**Clic6 Chloride intracellular channel protein 6, Mus musculus**

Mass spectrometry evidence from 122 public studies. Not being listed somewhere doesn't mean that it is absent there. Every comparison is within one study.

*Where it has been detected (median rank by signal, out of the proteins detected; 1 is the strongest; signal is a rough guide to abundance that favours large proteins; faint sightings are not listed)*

  gastric epithelial cells; no. 170 of 4400 (1 study)
  stomach; no. 250 of 7700 (3 studies, 210 to 1000)
  brain endothelial cells; no. 210 of 4900 (4 studies, 45 to 290)
  forebrain; no. 420 of 7600 (1 study)
  alveolar type 2 cells; no. 400 of 3700 (1 study)
  microglia; no. 1100 of 6100 (6 studies, 160 to 2400)
  embryo; no. 1000 of 5400 (2 studies, 990 to 1000)
  intestinal organoids; no. 1600 of 5300 (2 studies, 1100 to 2200)
  colon epithelial cells; no. 2000 of 7300 (2 studies)
  hypothalamus; no. 2000 of 6300 (5 studies, 1100 to 4300)
  neural retina; no. 2000 of 6200 (2 studies, 1200 to 2800)
  tenocytes; no. 2200 of 6200 (1 study)
  mini-oocytes; no. 2200 of 6000 (1 study)
  distal colon; no. 2200 of 6000 (1 study)
  hippocampus; no. 2300 of 5300 (14 studies, middle half 1800 to 2900)
  retina; no. 2100 of 4500 (10 studies, middle half 1200 to 3000)
  pancreatic epithelial cells; no. 2300 of 5400 (1 study)
  spermatogonia; no. 2200 of 4600 (1 study)
  intestine; no. 2900 of 7600 (3 studies, 520 to 3300)
  pancreatic cancer organoids; no. 2400 of 5100 (1 study)
  thalamus; no. 3100 of 8800 (1 study)
  large intestine; no. 2900 of 7300 (1 study)
  jejunum; no. 2800 of 6700 (2 studies, 2400 to 3200)
  cultured microglia; no. 3000 of 7000 (1 study)
  small intestine; no. 2800 of 6000 (2 studies, 1800 to 3800)
  embryo head; no. 3200 of 7400 (1 study)
  striatum; no. 3000 of 6500 (3 studies, 2400 to 3900)
  neocortex; no. 2700 of 5100 (1 study)
  colon; no. 3000 of 6100 (6 studies, 1000 to 4400)
  astrocytes; no. 3000 of 6200 (1 study)
  cerebellum; no. 3100 of 6300 (4 studies, 1900 to 4700)
  ileum; no. 3300 of 6100 (1 study)
  lung; no. 3400 of 6300 (13 studies, middle half 2800 to 4000)
  quadriceps muscle; no. 2700 of 4000 (1 study)
  kidney; no. 3600 of 6800 (5 studies, 2700 to 6800)
  liver; no. 4000 of 7900 (2 studies, 1800 to 6200)
  lung adenocarcinoma cells; no. 3400 of 5500 (1 study)
  pancreas; no. 4000 of 7400 (2 studies, 3700 to 4300)
  brain; no. 3800 of 6600 (17 studies, middle half 2800 to 4300)
  embryonic cerebral cortex; no. 3500 of 5300 (1 study)
  cerebral cortex; no. 4300 of 7700 (2 studies, 3700 to 4800)
  proximal colon; no. 3800 of 5900 (1 study)
  intestinal epithelial cells; no. 4400 of 7300 (1 study)
  cytotoxic T cells; no. 4200 of 6600 (1 study)
  cortex; no. 4400 of 6700 (1 study)

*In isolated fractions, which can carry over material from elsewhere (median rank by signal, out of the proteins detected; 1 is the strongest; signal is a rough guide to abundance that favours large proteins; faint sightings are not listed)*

  gonadal white adipocytes, culture medium; no. 590 of 6900 (1 study)
  9091 pancreatic cancer cells, culture medium; no. 590 of 2700 (1 study)
  retina, membranes; no. 850 of 4200 (1 study)
  lung, extracellular vesicles; no. 720 of 2600 (1 study)
  brain microvessels, microvascular fragments; no. 1500 of 9100 (1 study)
  hippocampus, cytosol; no. 1900 of 7800 (1 study)

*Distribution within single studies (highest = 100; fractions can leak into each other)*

  microglia 100, cultured microglia 56, BV-2 cells 1
  hippocampus 100, cerebellum 54, cerebral cortex 27
  brain 100, liver 34, kidney 26
  stomach 100, small intestine 7, large intestine 4, brain 3, down to lung 2
  septum 100, cerebellum 10, striatum 8, tectum 5, down to hippocampus 2

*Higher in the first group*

  12 weeks high-fat diet vs chow diet, in wild type, in brown adipose tissue of mice: 1.5-fold (n=4)

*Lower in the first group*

  wild-type C. rodentium-attached cells (6 dpi) vs uninfected, in EpCAM+ colonic epithelial cells sorted from distal colon of C57BL/6 mice: 2.5-fold (n=3)
  CRM12 C. rodentium-attached cells (6 dpi) vs uninfected, in EpCAM+ colonic epithelial cells sorted from distal colon of C57BL/6 mice: 2.3-fold (n=3)
  C. rodentium-attached vs non-attached cells, wild-type infection at 6 dpi, in EpCAM+ colonic epithelial cells sorted from distal colon of C57BL/6 mice: 1.5-fold (n=3)
  C. rodentium-attached vs non-attached cells, CRM12 infection at 6 dpi, in EpCAM+ colonic epithelial cells sorted from distal colon of C57BL/6 mice: 1.6-fold (n=3)
  Hpb infection (day 14) vs naive, in mast cell ST2 cKO mice, in duodenum of adult MCPT5Cre x ST2f/f mast cell ST2 conditional knockout mice: 1.6-fold (n=4)
  wild-type Citrobacter rodentium infection vs uninfected, in intestinal epithelial cells isolated from the colon of mice: 1.4-fold (n=2)
  zygotene vs leptotene spermatocytes, in sorted male germ cells from mouse testis: 16-fold (n=3)

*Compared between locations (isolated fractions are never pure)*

  isolated brain endothelial cells vs full brain tissue, in Mus musculus: 28-fold higher (n=4)
  cerebellum vs frontal cortex, in Mus musculus: 4.5-fold higher (n=8)
  cTECs vs mTECs, in Mus musculus: 2.6-fold lower (n=3)
  distal vs proximal colon epithelium, in Mus musculus: 11-fold higher (n=4)
  RFP-positive vs reporter-negative cells, in FACS-sorted cells from mouse embryonic stem cell-derived gastruloids: quantified only in RFP-positive (n=3)
  kidney vs brain, in Mus musculus: 3.9-fold lower (n=2)
  Lgr5-high cells vs Lgr5-low cells, in Mus musculus: 2.2-fold higher (n=12)
  liver vs brain, in Mus musculus: 3-fold lower (n=2)
  outer nuclear layer vs photoreceptor segments, in control mice, in Mus musculus: 2.1-fold lower (n=6)